Title: Drosophila melanogaster Vha100-4, V-type proton ATPase subunit a

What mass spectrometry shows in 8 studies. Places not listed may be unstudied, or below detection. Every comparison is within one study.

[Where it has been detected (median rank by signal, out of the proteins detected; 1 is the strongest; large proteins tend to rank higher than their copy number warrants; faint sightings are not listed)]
* midgut [rank 390 of 1400 (3 studies, 380 to 1500)]
* larva [rank 1600 of 5100 (2 studies, 920 to 2300)]
* whole body [rank 1600 of 4400 (2 studies, 330 to 3000)]
* prepupa [rank 4500 of 6900 (1 study)]

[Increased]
* whole third instar Drosophila melanogaster larvae | heterozygous atg2 mutation vs mtDNA mutator alone | 1.9x (n=4)
* whole third instar Drosophila melanogaster larvae | heterozygous dilp1 mutation vs mtDNA mutator alone | 1.9x (n=4)
* whole third instar Drosophila melanogaster larvae | heterozygous tim14 mutation vs mtDNA mutator alone | 2.4x (n=4)
* midguts of w1118 Drosophila melanogaster animals | +2 h RPF vs 0 h RPF | 3.8x (n=4)

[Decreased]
* dissected guts of adult female Drosophila melanogaster | P. entomophila infection (16 h) vs uninfected | 2.7x (n=5)